Rv2624c, Universal stress protein Rv2624c, Mycobacterium tuberculosis

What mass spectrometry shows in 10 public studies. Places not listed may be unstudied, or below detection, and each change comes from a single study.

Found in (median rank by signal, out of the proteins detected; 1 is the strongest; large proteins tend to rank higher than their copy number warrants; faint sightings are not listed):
cultured cells | #450 of 2100 (10 studies, middle half 220 to 620)

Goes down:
Mycobacterium tuberculosis H37Ra cells grown in 7H9 medium with OADC; corramycin (0.125x MIC, 5 d) vs DMSO: 3.9-fold (n=4)
cell lysate of Mycobacterium tuberculosis clinical isolate S169 cultures; acid stress pH 4.5 vs pH 6.5: 6.9-fold (n=3)
culture supernatant of Mycobacterium tuberculosis; streptomycin and telaprevir vs streptomycin alone: 1.9-fold (n=3)